Dmel\CG9029, Uncharacterized protein, isoform A in Drosophila melanogaster

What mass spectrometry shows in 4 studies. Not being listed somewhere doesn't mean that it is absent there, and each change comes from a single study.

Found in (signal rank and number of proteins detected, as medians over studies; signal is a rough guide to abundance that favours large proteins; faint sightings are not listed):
testis: rank 2300 of 5700 (1 study)
whole body: rank 2600 of 4300 (2 studies, 600 to 4600)

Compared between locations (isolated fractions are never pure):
jump muscle vs flight muscle, in Drosophila melanogaster: 3.8x lower (n=2)